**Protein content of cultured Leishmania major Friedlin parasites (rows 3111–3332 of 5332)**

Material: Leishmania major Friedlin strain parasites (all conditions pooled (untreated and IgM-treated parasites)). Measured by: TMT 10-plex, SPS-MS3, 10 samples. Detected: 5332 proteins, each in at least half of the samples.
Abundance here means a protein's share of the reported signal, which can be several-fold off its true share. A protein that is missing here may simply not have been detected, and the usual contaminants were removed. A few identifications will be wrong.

| gene | accession | protein name | share (ppm) |
| --- | --- | --- | --- |
| LmjF.18.1620 | LmjF.18.1620:mRNA-p1 | Got1/Sft2-like family, putative | 36 |
| LmjF.24.0090 | LmjF.24.0090:mRNA-p1 | hypothetical protein, conserved | 36 |
| LmjF.30.1770 | LmjF.30.1770:mRNA-p1 | Intraflagellar transport complex B protein 46 C terminal, putative | 36 |
| LmjF.32.0010 | LmjF.32.0010:mRNA-p1 | hypothetical protein, conserved | 36 |
| LmjF.32.0690 | LmjF.32.0690:mRNA-p1 | hypothetical protein, conserved | 36 |
| LmjF.36.4640 | LmjF.36.4640.2:mRNA-p1 | Esterase PHB depolymerase, putative | 36 |
| LmjF.34.2940 | LmjF.34.2940:mRNA-p1 | hypothetical protein, conserved | 36 |
| LmjF.22.0090 | LmjF.22.0090:mRNA-p1 | cap guanylyltransferase-methyltransferase 1 | 36 |
| LmjF.33.1010 | LmjF.33.1010:mRNA-p1 | calcium-transporting ATPase, putative | 36 |
| LmjF.11.0940 | LmjF.11.0940:mRNA-p1 | hypothetical protein, unknown function | 36 |
| LmjF.30.3470 | LmjF.30.3470:mRNA-p1 | casein kinase 1 isoform 2, putative | 36 |
| LmjF.06.0250 | LmjF.06.0250:mRNA-p1 | hypothetical protein, conserved | 36 |
| LmjF.16.1370 | LmjF.16.1370:mRNA-p1 | hypothetical protein, conserved | 36 |
| LmjF.27.0550 | LmjF.27.0550:mRNA-p1 | replication factor C, subunit 4, putative | 36 |
| LmjF.11.0910 | LmjF.11.0910:mRNA-p1 | ATPase, putative | 36 |
| LmjF.35.4180 | LmjF.35.4180:mRNA-p1 | bardet-biedl syndrome 1 protein | 36 |
| LmjF.28.2220 | LmjF.28.2220:mRNA-p1 | 2,3-bisphosphoglycerate-independent phosphoglycerate mutase-like | 36 |
| LmjF.25.0370 | LmjF.25.0370:mRNA-p1 | Fcf2 pre-rRNA processing, putative | 36 |
| LmjF.30.2560 | LmjF.30.2560:mRNA-p1 | hypothetical protein, conserved | 36 |
| LmjF.07.0760 | LmjF.07.0760:mRNA-p1 | 6-phosphofructo-2-kinase/fructose-2,6-biphosphatase, putative | 36 |
| LmjF.14.0960 | LmjF.14.0960:mRNA-p1 | RNA editing 3 terminal uridylyl transferase 1 | 35 |
| LmjF.29.0490 | LmjF.29.0490:mRNA-p1 | hypothetical protein, conserved | 35 |
| LmjF.30.3180 | LmjF.30.3180:mRNA-p1 | RNA recognition motif. (a.k.a. RRM, RBD, or RNP domain), putative | 35 |
| LmjF.26.0630 | LmjF.26.0630:mRNA-p1 | hypothetical protein, conserved | 35 |
| LmjF.23.0090 | LmjF.23.0090:mRNA-p1 | Domain of unknown function (DUF1767), putative | 35 |
| LmjF.33.1720 | LmjF.33.1720:mRNA-p1 | Tetratricopeptide repeat, putative | 35 |
| LmjF.03.0100 | LmjF.03.0100:mRNA-p1 | cytochrome c oxidase assembly protein, putative | 35 |
| LmjF.20.0770 | LmjF.20.0770:mRNA-p1 | STE group serine/threonine-protein kinase, putative | 35 |
| LmjF.14.0290 | LmjF.14.0290:mRNA-p1 | hypothetical protein, conserved | 35 |
| LmjF.28.1360 | LmjF.28.1360:mRNA-p1 | haloacid dehalogenase-like hydrolase-like protein | 35 |
| LmjF.28.2320 | LmjF.28.2320:mRNA-p1 | hypothetical protein, conserved | 35 |
| LmjF.35.1740 | LmjF.35.1740:mRNA-p1 | ubiquitin hydrolase, putative | 35 |
| LmjF.33.0460 | LmjF.33.0460:mRNA-p1 | hypothetical protein, conserved | 35 |
| LmjF.36.1690 | LmjF.36.1690:mRNA-p1 | Peptidase M76 family, putative | 35 |
| LmjF.26.2200 | LmjF.26.2200:mRNA-p1 | hypothetical protein, conserved | 35 |
| LmjF.24.1820 | LmjF.24.1820:mRNA-p1 | short chain dehydrogenase/reductase, putative | 35 |
| LmjF.23.1100 | LmjF.23.1100:mRNA-p1 | Leucine Rich repeats (2 copies), putative | 35 |
| LmjF.05.0900 | LmjF.05.0900:mRNA-p1 | surface antigen-like protein | 35 |
| LmjF.31.2870 | LmjF.31.2870.1:mRNA-p1 | hypothetical protein, conserved | 35 |
| LmjF.12.0640 | LmjF.12.0640:mRNA-p1 | primase 2, putative | 35 |
| LmjF.12.0680 | LmjF.12.0680:mRNA-p1 | Bardet-Biedl syndrome 5 protein | 35 |
| LmjF.13.0070 | LmjF.13.0070:mRNA-p1 | hypothetical protein, unknown function | 35 |
| LmjF.31.1930 | LmjF.31.1930:mRNA-p1 | dihydrouridine synthase (Dus), putative | 35 |
| LmjF.27.0030 | LmjF.27.0030:mRNA-p1 | queuine tRNA-ribosyltransferase, putative | 35 |
| LmjF.31.2770 | LmjF.31.2770:mRNA-p1 | RNA recognition motif. (a.k.a. RRM, RBD, or RNP domain), putative | 35 |
| LmjF.20.0370 | LmjF.20.0370:mRNA-p1 | Metallo-dependent phosphatase-like domain-containing protein | 35 |
| LmjF.35.1720 | LmjF.35.1720:mRNA-p1 | cyclophilin 14, putative | 35 |
| LmjF.34.2520 | LmjF.34.2520:mRNA-p1 | Guanine nucleotide exchange factor in Golgi transport N-terminal/Sec7 domain/Domain of unknown function (DUF1981), putative | 35 |
| LmjF.19.0130 | LmjF.19.0130:mRNA-p1 | Der1-like family, putative | 35 |
| LmjF.29.0800 | LmjF.29.0800:mRNA-p1 | Nucleoporin NUP53b | 35 |
| LmjF.16.0860 | LmjF.16.0860:mRNA-p1 | hypothetical protein, conserved | 35 |
| LmjF.19.0960 | LmjF.19.0960:mRNA-p1 | dynein light chain, putative | 34 |
| LmjF.07.0990 | LmjF.07.0990:mRNA-p1 | nucleolar RNA-binding protein, putative | 34 |
| LmjF.16.1400 | LmjF.16.1400:mRNA-p1 | trafficking protein particle complex subunit- like protein | 34 |
| LmjF.31.2390 | LmjF.31.2390:mRNA-p1 | zinc transporter, putative | 34 |
| LmjF.04.0520 | LmjF.04.0520:mRNA-p1 | palmitoyl acyltransferase 1, putative | 34 |
| LmjF.35.4250 | LmjF.35.4250:mRNA-p1 | 3-demethylubiquinone-9 3-methyltransferase, putative | 34 |
| LmjF.13.1180 | LmjF.13.1180.2:mRNA-p1 | dynein light chain Tctex-type, putative | 34 |
| LmjF.36.1200 | LmjF.36.1200:mRNA-p1 | GPI alpha-mannosyltransferase III | 34 |
| LmjF.11.0580 | LmjF.11.0580:mRNA-p1 | cytochrome b5, putative | 34 |
| LmjF.21.0875 | LmjF.21.0875:mRNA-p1 | hypothetical protein, conserved | 34 |
| LmjF.27.1230 | LmjF.27.1230:mRNA-p1 | hypothetical protein, conserved | 34 |
| LmjF.03.0400 | LmjF.03.0400:mRNA-p1 | GPR1/FUN34/yaaH family, putative | 34 |
| LmjF.23.1550 | LmjF.23.1550:mRNA-p1 | hypothetical protein, conserved | 34 |
| LmjF.36.0650 | LmjF.36.0650:mRNA-p1 | GPI transamidase component Tta2, putative | 34 |
| LmjF.36.6050 | LmjF.36.6050:mRNA-p1 | hypothetical protein, conserved | 34 |
| LmjF.23.0210 | LmjF.23.0210:mRNA-p1 | ATP-binding cassette protein subfamily C, member 1, putative | 34 |
| LmjF.34.1110 | LmjF.34.1110:mRNA-p1 | Shwachman-Bodian-Diamond syndrome (SBDS) protein/SBDS protein C-terminal domain containing protein, putative | 34 |
| LmjF.15.0630 | LmjF.15.0630:mRNA-p1 | hypothetical protein, unknown function | 34 |
| LmjF.36.0440 | LmjF.36.0440:mRNA-p1 | hypothetical protein, conserved | 34 |
| LmjF.13.0440 | LmjF.13.0440:mRNA-p1 | mitogen-activated protein kinase kinase 2 | 34 |
| LmjF.24.1580 | LmjF.24.1580:mRNA-p1 | hypothetical protein, conserved | 34 |
| LmjF.28.0700 | LmjF.28.0700:mRNA-p1 | btb/poz domain containing protein, putative | 34 |
| LmjF.35.4790 | LmjF.35.4790:mRNA-p1 | membrane- trafficking protein, putative | 34 |
| LmjF.28.0110 | LmjF.28.0110:mRNA-p1 | proteasome beta 3 subunit, putative | 34 |
| LmjF.24.0970 | LmjF.24.0970:mRNA-p1 | hypothetical protein, conserved | 34 |
| LmjF.35.0630 | LmjF.35.0630:mRNA-p1 | Nucleoporin NUP65, putative | 34 |
| LmjF.34.3640 | LmjF.34.3640:mRNA-p1 | hypothetical protein, conserved | 34 |
| LmjF.19.1130 | LmjF.19.1130:mRNA-p1 | hypothetical protein, conserved | 34 |
| LmjF.35.3870 | LmjF.35.3870:mRNA-p1 | nucleoside diphosphate kinase, putative | 34 |
| LmjF.26.0560 | LmjF.26.0560:mRNA-p1 | hypothetical protein, conserved | 34 |
| LmjF.25.0990 | LmjF.25.0990:mRNA-p1 | hypothetical protein, conserved | 34 |
| LmjF.33.3160 | LmjF.33.3160:mRNA-p1 | hypothetical protein, conserved | 34 |
| LmjF.32.3330 | LmjF.32.3330:mRNA-p1 | hypothetical protein, conserved | 34 |
| LmjF.23.0070 | LmjF.23.0070:mRNA-p1 | agmatinase-like protein | 34 |
| LmjF.35.1590 | LmjF.35.1590:mRNA-p1 | hypothetical protein, conserved | 33 |
| LmjF.30.0310 | LmjF.30.0310:mRNA-p1 | hypothetical protein, conserved | 33 |
| LmjF.33.0580 | LmjF.33.0580:mRNA-p1 | Ras-induced vulval development antagonist, putative | 33 |
| LmjF.13.0190 | LmjF.13.0190:mRNA-p1 | hypothetical protein, unknown function | 33 |
| LmjF.21.0725 | LmjF.21.0725.2:mRNA-p1 | Aminoacyltransferase ATEL1, putative | 33 |
| LmjF.28.0020 | LmjF.28.0020:mRNA-p1 | Present in the outer mitochondrial membrane proteome 15 | 33 |
| LmjF.25.0800 | LmjF.25.0800:mRNA-p1 | DNL zinc finger, putative | 33 |
| LmjF.20.0230 | LmjF.20.0230:mRNA-p1 | transmembrane protein, putative | 33 |
| LmjF.35.4840 | LmjF.35.4840:mRNA-p1 | hypothetical protein, conserved | 33 |
| LmjF.34.2220 | LmjF.34.2220:mRNA-p1 | Endonuclease/Exonuclease/phosphatase family, putative | 33 |
| LmjF.07.0650 | LmjF.07.0650:mRNA-p1 | vacuolar-type Ca2+-ATPase, putative | 33 |
| LmjF.26.1480 | LmjF.26.1480:mRNA-p1 | hypothetical protein, conserved | 33 |
| LmjF.23.0543 | LmjF.23.0543:mRNA-p1 | 5-3 exoribonuclease C, putative | 33 |
| LmjF.34.0370 | LmjF.34.0370:mRNA-p1 | Conserved oligomeric complex COG6, putative | 33 |
| LmjF.35.4030 | LmjF.35.4030:mRNA-p1 | ATP-dependent RNA helicase, putative | 33 |
| LmjF.36.5160 | LmjF.36.5160:mRNA-p1 | pre-mRNA-splicing factor CWC22, putative | 33 |
| LmjF.36.2890 | LmjF.36.2890:mRNA-p1 | ATP-binding cassette protein subfamily G, member 6, putative | 33 |
| LmjF.12.0560 | LmjF.12.0560:mRNA-p1 | hypothetical protein, conserved | 33 |
| LmjF.36.5640 | LmjF.36.5640:mRNA-p1 | Cyclin 12, L-type | 33 |
| LmjF.19.1500 | LmjF.19.1500:mRNA-p1 | Eukaryotic translation initiation factor 4E-2 | 33 |
| LmjF.35.4510 | LmjF.35.4510:mRNA-p1 | MICOS complex subunit MIC60, putative | 33 |
| LmjF.24.2290 | LmjF.24.2290:mRNA-p1 | cullin-like protein-like protein | 33 |
| LmjF.33.2820 | LmjF.33.2820:mRNA-p1 | PWWP domain/TFIIS helical bundle-like domain containing protein, putative | 33 |
| LmjF.21.1750 | LmjF.21.1750:mRNA-p1 | hypothetical protein, conserved | 33 |
| LmjF.01.0110 | LmjF.01.0110:mRNA-p1 | monothiol glutaredoxin, putative | 33 |
| LmjF.20.0670 | LmjF.20.0670:mRNA-p1 | hypothetical protein, conserved | 33 |
| LmjF.35.1800 | LmjF.35.1800:mRNA-p1 | DTW domain containing protein, putative | 33 |
| LmjF.35.1520 | LmjF.35.1520:mRNA-p1 | hypothetical protein, conserved | 33 |
| LmjF.25.1780 | LmjF.25.1780:mRNA-p1 | ATP-grasp domain containing protein, putative | 33 |
| LmjF.25.0820 | LmjF.25.0820:mRNA-p1 | prefoldin subunit, putative | 33 |
| LmjF.32.3430 | LmjF.32.3430:mRNA-p1 | Uncharacterised protein family UPF0564, putative | 33 |
| LmjF.10.0440 | LmjF.10.0440:mRNA-p1 | Zinc finger, C3HC4 type (RING finger), putative | 33 |
| LmjF.36.3850 | LmjF.36.3850:mRNA-p1 | Snf7, putative | 33 |
| LmjF.26.1270 | LmjF.26.1270:mRNA-p1 | DnaJ domain containing protein, putative | 33 |
| LmjF.32.0130 | LmjF.32.0130:mRNA-p1 | hypothetical protein, conserved | 33 |
| LmjF.36.0770 | LmjF.36.0770:mRNA-p1 | hypothetical protein, conserved | 32 |
| LmjF.33.3170 | LmjF.33.3170:mRNA-p1 | hypothetical protein, conserved | 32 |
| LmjF.32.3555 | LmjF.32.3555:mRNA-p1 | Roadblock/LC7 domain containing protein, putative | 32 |
| LmjF.36.6580 | LmjF.36.6580:mRNA-p1 | hypothetical protein, conserved | 32 |
| LmjF.07.1160 | LmjF.07.1160:mRNA-p1 | amino acid transporter 19, putative | 32 |
| LmjF.21.0330 | LmjF.21.0330:mRNA-p1 | Vps51/Vps67, putative | 32 |
| LmjF.36.4480 | LmjF.36.4480:mRNA-p1 | amino acid transporter, putative | 32 |
| LmjF.20.0840 | LmjF.20.0840:mRNA-p1 | electron transport protein SCO1/2, putative | 32 |
| LmjF.34.2590 | LmjF.34.2590:mRNA-p1 | AP-3 complex subunit mu, putative | 32 |
| LmjF.36.0540 | LmjF.36.0540:mRNA-p1 | ubiquitin-like protein, putative | 32 |
| LmjF.16.1200 | LmjF.16.1200:mRNA-p1 | cyclophilin 13, putative | 32 |
| LmjF.36.6570 | LmjF.36.6570:mRNA-p1 | y113g7b.23 protein-like protein | 32 |
| LmjF.24.0010 | LmjF.24.0010.1:mRNA-p1 | pyruvate dehydrogenase (lipoamide) kinase, putative | 32 |
| LmjF.02.0080 | LmjF.02.0080:mRNA-p1 | hypothetical protein, conserved | 32 |
| LmjF.36.2230 | LmjF.36.2230:mRNA-p1 | vacuolar protein sorting-associated protein 45- like protein | 32 |
| LmjF.21.1840 | LmjF.21.1840:mRNA-p1 | peroxin 14, putative | 32 |
| LmjF.21.1560 | LmjF.21.1560:mRNA-p1 | hypothetical protein, conserved | 32 |
| LmjF.27.2470 | LmjF.27.2470:mRNA-p1 | calcium/calmodulin-dependent protein kinase, putative | 32 |
| LmjF.03.0470 | LmjF.03.0470:mRNA-p1 | hypothetical protein, conserved | 32 |
| LmjF.13.1150 | LmjF.13.1150:mRNA-p1 | hypothetical protein, conserved | 32 |
| LmjF.01.0220 | LmjF.01.0220:mRNA-p1 | cyclophilin 12, putative | 32 |
| LmjF.32.2280 | LmjF.32.2280:mRNA-p1 | hypothetical protein, conserved | 32 |
| LmjF.26.1650 | LmjF.26.1650:mRNA-p1 | hypothetical protein, conserved | 32 |
| LmjF.33.2060 | LmjF.33.2060:mRNA-p1 | hypothetical protein, conserved | 32 |
| LmjF.26.2480 | LmjF.26.2480:mRNA-p1 | CDP-diacylglycerol--inositol 3-phosphatidyltransferase, putative | 32 |
| LmjF.25.0270 | LmjF.25.0270:mRNA-p1 | Nucleoporin NUP110 | 32 |
| LmjF.18.0140 | LmjF.18.0140:mRNA-p1 | Domain of unknown function DUF21, putative | 32 |
| LmjF.13.0420 | LmjF.13.0420:mRNA-p1 | long-chain-fatty-acid-CoA ligase, putative | 32 |
| LmjF.35.3880 | LmjF.35.3880:mRNA-p1 | WD domain, G-beta repeat/Sof1-like domain containing protein, putative | 32 |
| LmjF.25.0250 | LmjF.25.0250:mRNA-p1 | hypothetical protein, conserved | 32 |
| LmjF.15.0590 | LmjF.15.0590:mRNA-p1 | hypothetical protein, conserved | 32 |
| LmjF.30.0570 | LmjF.30.0570:mRNA-p1 | spliceosome-associated protein, putative | 32 |
| LmjF.34.2680 | LmjF.34.2680:mRNA-p1 | WD domain, G-beta repeat, putative | 32 |
| LmjF.27.2620 | LmjF.27.2620:mRNA-p1 | hypothetical protein, conserved | 32 |
| LmjF.33.0950 | LmjF.33.0950:mRNA-p1 | hypothetical protein, conserved | 32 |
| LmjF.13.0540 | LmjF.13.0540:mRNA-p1 | hypothetical protein, conserved | 32 |
| LmjF.20.0280 | LmjF.20.0280:mRNA-p1 | developmentally regulated phosphoprotein-like protein | 32 |
| LmjF.36.0230 | LmjF.36.0230:mRNA-p1 | peptidyl-prolyl cis-trans isomerase, putative | 32 |
| LmjF.19.1230 | LmjF.19.1230:mRNA-p1 | hypothetical protein, conserved | 32 |
| LmjF.31.2890 | LmjF.31.2890:mRNA-p1 | Region in Clathrin and VPS, putative | 31 |
| LmjF.35.1755 | LmjF.35.1755:mRNA-p1 | hypothetical protein, conserved | 31 |
| LmjF.08.0230 | LmjF.08.0230:mRNA-p1 | ABC1 family, putative | 31 |
| LmjF.30.3610 | LmjF.30.3610:mRNA-p1 | Protein of unknown function (DUF773), putative | 31 |
| LmjF.16.0430 | LmjF.16.0430:mRNA-p1 | hypothetical protein, conserved | 31 |
| LmjF.03.0380 | LmjF.03.0380:mRNA-p1 | GPR1/FUN34/yaaH family, putative | 31 |
| LmjF.02.0590 | LmjF.02.0590:mRNA-p1 | TPR repeat/Tetratricopeptide repeat, putative | 31 |
| LmjF.21.1330 | LmjF.21.1330:mRNA-p1 | RecF/RecN/SMC N terminal domain/SMC proteins Flexible Hinge Domain, putative | 31 |
| LmjF.29.0360 | LmjF.29.0360:mRNA-p1 | hypothetical protein, conserved | 31 |
| LmjF.29.2370 | LmjF.29.2370:mRNA-p1 | 60S ribosomal protein L39, putative | 31 |
| LmjF.12.1090 | LmjF.12.1090:mRNA-p1 | surface antigen protein, putative | 31 |
| LmjF.34.0470 | LmjF.34.0470:mRNA-p1 | WD domain, G-beta repeat, putative | 31 |
| LmjF.24.1790 | LmjF.24.1790:mRNA-p1 | RNA recognition motif. (a.k.a. RRM, RBD, or RNP domain), putative | 31 |
| LmjF.17.0760 | LmjF.17.0760:mRNA-p1 | Alpha/beta hydrolase family, putative | 31 |
| LmjF.34.4580 | LmjF.34.4580:mRNA-p1 | hypothetical protein, conserved | 31 |
| LmjF.31.1910 | LmjF.31.1910:mRNA-p1 | hypothetical protein, unknown function | 31 |
| LmjF.10.0820 | LmjF.10.0820:mRNA-p1 | hypothetical protein, conserved | 31 |
| LmjF.26.2190 | LmjF.26.2190:mRNA-p1 | ADP-ribosylation factor family, putative | 31 |
| LmjF.34.3550 | LmjF.34.3550:mRNA-p1 | Programmed cell death protein 2, C-terminal putative domain containing protein, putative | 31 |
| LmjF.27.1490 | LmjF.27.1490:mRNA-p1 | hypothetical protein, conserved | 31 |
| LmjF.26.1785 | LmjF.26.1785:mRNA-p1 | histone acetyltransferase subunit NuA4, putative | 31 |
| LmjF.30.0500 | LmjF.30.0500:mRNA-p1 | hypothetical protein, conserved | 31 |
| LmjF.23.0820 | LmjF.23.0820:mRNA-p1 | SET domain containing protein, putative | 31 |
| LmjF.36.5020 | LmjF.36.5020:mRNA-p1 | hypothetical protein, conserved | 31 |
| LmjF.35.1870 | LmjF.35.1870:mRNA-p1 | hypothetical protein, conserved | 31 |
| LmjF.11.0030 | LmjF.11.0030:mRNA-p1 | Bacterial transferase hexapeptide (six repeats), putative | 31 |
| LmjF.36.5670 | LmjF.36.5670:mRNA-p1 | RNA helicase, putative | 31 |
| LmjF.25.2100 | LmjF.25.2100:mRNA-p1 | TPR repeat, putative | 31 |
| LmjF.21.0883 | LmjF.21.0883:mRNA-p1 | Domain of unknown function (DUF4499), putative | 31 |
| LmjF.05.0270 | LmjF.05.0270:mRNA-p1 | hypothetical protein, conserved | 31 |
| LmjF.29.0670 | LmjF.29.0670:mRNA-p1 | hypothetical protein, conserved | 31 |
| LmjF.10.0900 | LmjF.10.0900:mRNA-p1 | hypothetical protein, conserved | 31 |
| LmjF.32.1480 | LmjF.32.1480:mRNA-p1 | hypothetical protein, conserved | 31 |
| LmjF.14.1040 | LmjF.14.1040:mRNA-p1 | Domain of unknown function (DUF202), putative | 31 |
| LmjF.34.2300 | LmjF.34.2300:mRNA-p1 | hypothetical protein, conserved | 31 |
| LmjF.22.1580 | LmjF.22.1580:mRNA-p1 | exosome complex exonuclease RRP45 homolog, putative | 31 |
| LmjF.16.0990 | LmjF.16.0990:mRNA-p1 | cdc2-related protein kinase 4, putative | 31 |
| LmjF.22.0360 | LmjF.22.0360:mRNA-p1 | hypothetical protein, conserved | 31 |
| LmjF.05.0340 | LmjF.05.0340:mRNA-p1 | hypothetical protein, conserved | 31 |
| LmjF.28.1660 | LmjF.28.1660:mRNA-p1 | hypothetical protein, conserved | 31 |
| LmjF.05.0360 | LmjF.05.0360:mRNA-p1 | ATP-dependent RNA helicase, putative | 31 |
| LmjF.07.0580 | LmjF.07.0580:mRNA-p1 | Molybdopterin guanine dinucleotide synthesis protein B, putative | 31 |
| LmjF.30.0710 | LmjF.30.0710:mRNA-p1 | CDC16, putative | 31 |
| LmjF.26.0470 | LmjF.26.0470:mRNA-p1 | hypothetical protein, conserved | 31 |
| LmjF.15.0880 | LmjF.15.0880:mRNA-p1 | myo-inositol-1 phosphatase, putative | 30 |
| LmjF.36.5660 | LmjF.36.5660:mRNA-p1 | FAD dependent oxidoreductase, putative | 30 |
| LmjF.31.0100 | LmjF.31.0100:mRNA-p1 | O-sialoglycoprotein endopeptidase, putative | 30 |
| LmjF.29.1230 | LmjF.29.1230:mRNA-p1 | COPII coat assembly protein sec16, putative | 30 |
| LmjF.32.1390 | LmjF.32.1390:mRNA-p1 | hypothetical protein, conserved | 30 |
| LmjF.32.0070 | LmjF.32.0070:mRNA-p1 | Qa-SNARE protein | 30 |
| LmjF.36.3690 | LmjF.36.3690:mRNA-p1 | Nucleoporin NUP119 | 30 |
| LmjF.36.1580 | LmjF.36.1580:mRNA-p1 | hypothetical protein, conserved | 30 |
| LmjF.24.1180 | LmjF.24.1180:mRNA-p1 | Surfeit locus protein 6, putative | 30 |
| LmjF.32.2350 | LmjF.32.2350:mRNA-p1 | Nucleoporin NUP53a | 30 |
| LmjF.23.1300 | LmjF.23.1300:mRNA-p1 | lathosterol oxidase-like protein | 30 |
| LmjF.15.0960 | LmjF.15.0960:mRNA-p1 | ERV/ALR sulfhydryl oxidase domain-containing protein | 30 |
| LmjF.21.0580 | LmjF.21.0580:mRNA-p1 | hypothetical protein, conserved | 30 |
| LmjF.20.0130 | LmjF.20.0130:mRNA-p1 | phosphatidylinositol-4-phosphate 5-kinase related | 30 |
| LmjF.36.1870 | LmjF.36.1870:mRNA-p1 | major vault protein, putative | 30 |
| LmjF.10.0720 | LmjF.10.0720:mRNA-p1 | amino acid permease 24, putative | 30 |
| LmjF.26.0740 | LmjF.26.0740:mRNA-p1 | Regulator of chromosome condensation (RCC1) repeat, putative | 30 |
| LmjF.03.0910 | LmjF.03.0910:mRNA-p1 | inorganic pyrophosphatase, putative | 30 |
| LmjF.13.0980 | LmjF.13.0980:mRNA-p1 | AMP deaminase, putative | 30 |